# Ribosome production factor 2 homolog (Y54E10A.10) in Caenorhabditis elegans

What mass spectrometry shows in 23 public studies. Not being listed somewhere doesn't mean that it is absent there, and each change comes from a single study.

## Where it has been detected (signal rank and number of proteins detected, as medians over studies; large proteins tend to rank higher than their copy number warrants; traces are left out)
gonad — #360 of 2500 (1 study)
whole animal — #1100 of 5000 (3 studies, 1000 to 1400)
young adult — #1200 of 5200 (2 studies, 870 to 1500)
whole body — #1200 of 5200 (6 studies, 1000 to 1700)
L4 larva — #1400 of 6000 (1 study)
whole organism — #1300 of 4100 (6 studies, 1000 to 1800)
larva — #1400 of 3300 (1 study)
gravid adult — #1500 of 3400 (1 study)
adult worm — #1300 of 2100 (1 study)

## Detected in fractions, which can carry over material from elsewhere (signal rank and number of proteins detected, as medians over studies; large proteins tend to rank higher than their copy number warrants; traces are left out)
L4 larva, mitochondria — #830 of 5900 (1 study)
whole animal, polysomes — #660 of 2900 (1 study)
whole animal, insoluble fraction — #1000 of 3900 (1 study)

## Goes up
L3 larvae (exiting dauer) vs dauer larvae, in whole daf-2(e1370) mutant Caenorhabditis elegans larvae: quantified only in L3 larva (n=3)
added Hsp16.2 vs no added chaperone, in insoluble fraction of lysate from non-synchronized hsp-17 deletion Caenorhabditis elegans heated at 37 °C: 6.5-fold (n=4)
ncl-1 RNAi vs control RNAi at adult day 6, in whole adult Caenorhabditis elegans worms fed E. coli HT115: 1.6-fold (n=5)
ncl-1 RNAi vs control RNAi at adult day 12, in whole adult Caenorhabditis elegans worms fed E. coli HT115: 1.9-fold (n=5)

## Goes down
adult day 10 vs adult day 1, in single whole adult Caenorhabditis elegans worms: 1.5-fold (n=10)
adult day 5 vs adult day 1, in single whole adult Caenorhabditis elegans worms: 2.1-fold (n=11)
added Hsp17 vs no added chaperone, in soluble fraction of lysate from non-synchronized hsp-17 deletion Caenorhabditis elegans heated at 37 °C: 2.2-fold (n=4)
day 5 vs day 1 of adulthood, wild type, in whole adult C. elegans worms: 1.5-fold (n=4)
tif-1A RNAi vs control RNAi at adult day 12, in whole adult Caenorhabditis elegans worms fed E. coli HT115: 2-fold (n=5)
adult day 12 vs adult day 2, both control RNAi, in whole adult Caenorhabditis elegans worms fed E. coli HT115: 1.9-fold (n=5)

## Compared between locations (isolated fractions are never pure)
gonad vs intestine, single-worm tissue, in Caenorhabditis elegans: 26-fold higher (n=6)
gonad vs intestine, tissue pooled from five worms, in Caenorhabditis elegans: 3.7-fold higher (n=4)
gonad vs intestine, in Caenorhabditis elegans: 19-fold higher (n=3)